# PF07_0086, Uncharacterized membrane protein in Plasmodium falciparum [Q8IBP1]

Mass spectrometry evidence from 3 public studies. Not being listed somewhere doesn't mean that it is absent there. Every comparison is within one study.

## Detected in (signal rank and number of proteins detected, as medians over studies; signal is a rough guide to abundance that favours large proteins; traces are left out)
* gametocytes	no. 160 of 4300 (1 study)
* cultured cells	no. 2600 of 3800 (2 studies, 2400 to 2800)

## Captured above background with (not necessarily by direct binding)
* SPM3-BirA*-GFP pull-down vs parental control pull-down — streptavidin pull-downs from Plasmodium falciparum 3D7-iGP stage III gametocytes grown in human erythrocytes — 2.1-fold (n=3)